Sus scrofa ATP1B1 (Sodium/potassium-transporting ATPase subunit beta-1)

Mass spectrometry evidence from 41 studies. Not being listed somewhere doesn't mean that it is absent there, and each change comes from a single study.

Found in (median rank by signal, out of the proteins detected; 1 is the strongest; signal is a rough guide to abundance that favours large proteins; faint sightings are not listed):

  caudate nucleus: #64 of 5100 (1 study)
  cerebral cortex: #79 of 4600 (1 study)
  proximal colon: #71 of 3500 (1 study)
  glomerulus: #65 of 1400 (1 study)
  duodenum: #120 of 3500 (1 study)
  anterior pituitary cells: #170 of 6400 (1 study)
  jejunum: #150 of 3500 (1 study)
  retina: #67 of 630 (2 studies, 55 to 79)
  cecum: #190 of 3500 (1 study)
  pancreas: #290 of 6500 (2 studies, 270 to 300)
  pancreatic ductal organoids: #370 of 8300 (1 study)
  kidney: #250 of 3300 (1 study)
  right ventricle: #390 of 5000 (1 study)
  longissimus dorsi muscle: #420 of 5100 (1 study)
  ileum: #340 of 3300 (1 study)
  endometrium: #430 of 5100 (1 study)
  distal colon: #350 of 3200 (1 study)
  left atrium: #460 of 5200 (1 study)
  left ventricle: #450 of 5000 (1 study)
  heart left ventricle: #330 of 2400 (2 studies, 250 to 410)
  right atrium: #550 of 5200 (1 study)
  monocyte-derived macrophages: #100 of 170 (1 study)
  heart: #340 of 1700 (3 studies, 250 to 350)
  monocyte-derived macrophages (Sus scrofa with Suid alphaherpesvirus 1): #120 of 200 (1 study)
  fermented sausage (Sus scrofa with Lactococcus lactis): #390 of 1900 (1 study)
  adenohypophysis: #450 of 2600 (1 study)
  WSL cells: #590 of 3300 (2 studies, 350 to 830)
  skeletal muscle (thigh): #440 of 1700 (1 study)
  IPEC-J2 cells (Sus scrofa with Salmonella enterica): #500 of 2100 (1 study)
  IPEC-J2 cells: #520 of 2000 (1 study)
  vocal fold: #510 of 1600 (1 study)
  stomach fundus: #630 of 2400 (1 study)
  skeletal muscle (upper arm): #520 of 1600 (1 study)
  lung: #950 of 4200 (2 studies, 720 to 1200)
  heart: #550 of 1400 (1 study)
  stomach pylorus: #830 of 3000 (1 study)
  liver: #940 of 3700 (2 studies, 860 to 1000)
  muscle satellite cells: #820 of 2700 (1 study)
  skeletal muscle: #690 of 1800 (4 studies, 500 to 820)
  biceps femoris muscle: #560 of 910 (1 study)
  jejunum: #680 of 1300 (1 study)
  liver: #770 of 1500 (1 study)
  triceps brachii muscle: #620 of 950 (1 study)
  granulosa cells: #1300 of 3700 (2 studies, 1100 to 1400)
  breast: #1300 of 2200 (1 study)
  lung: #1400 of 2800 (2 studies, 300 to 2600)
  lung upper lobe: #1700 of 2900 (1 study)
  lung lower lobe: #1800 of 3200 (1 study)

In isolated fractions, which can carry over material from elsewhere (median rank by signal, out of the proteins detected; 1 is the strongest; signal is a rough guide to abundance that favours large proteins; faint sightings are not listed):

  gastric parietal cells, stimulation-associated vesicles: #21 of 2400 (1 study)
  gastric parietal cells, tubulovesicles: #56 of 2400 (1 study)
  seminal plasma, extracellular vesicles: #390 of 1700 (1 study)

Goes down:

  jejunum of 7-day-old piglets; PEDV infection vs uninfected control: 1.7× (n=7)
  longissimus dorsi muscle of large-body Lijiang pigs; 6 months vs 0 months old, large-body Lijiang pigs: 1.5× (n=3)

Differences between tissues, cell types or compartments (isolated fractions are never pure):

  gastrointestinal mucus of adult pig; jejunum vs proximal colon: 1.4× higher (n=3)